# Mortality factor related protein 1 (mrg-1) in Caenorhabditis elegans

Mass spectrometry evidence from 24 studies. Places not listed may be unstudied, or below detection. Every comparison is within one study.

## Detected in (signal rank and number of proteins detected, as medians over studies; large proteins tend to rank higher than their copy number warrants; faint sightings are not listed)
- whole animal; rank 1100 of 4700 (4 studies, 340 to 1600)
- gonad; rank 980 of 2500 (1 study)
- L4 larva; rank 2000 of 6000 (1 study)
- whole body; rank 1900 of 5100 (7 studies, 1200 to 2900)
- young adult; rank 2200 of 5200 (2 studies, 2200 to 2300)
- whole organism; rank 2200 of 4100 (6 studies, 1400 to 2600)
- gravid adult; rank 2000 of 3400 (1 study)

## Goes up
- adult day 10 vs adult day 1 — single whole adult Caenorhabditis elegans worms — 2.2× (n=10)
- adult day 10 vs adult day 5 — single whole adult Caenorhabditis elegans worms — 2.2× (n=10)

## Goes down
- added Sip1 vs no added chaperone — insoluble fraction of lysate from non-synchronized hsp-17 deletion Caenorhabditis elegans heated at 37 °C — 3× (n=4)
- vhl-1(ok161) mutant vs wild type — young adult Caenorhabditis elegans worms — 1.8× (n=3)

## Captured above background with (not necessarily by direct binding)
- unmodified C RNA bait vs beads only — streptavidin bead pull-downs from gravid adult Caenorhabditis elegans lysate — 10× (n=3)

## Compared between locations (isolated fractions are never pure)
- gonad vs intestine, single-worm tissue — Caenorhabditis elegans — 20× higher (n=6)
- gonad vs intestine, tissue pooled from five worms — Caenorhabditis elegans — 7.1× higher (n=4)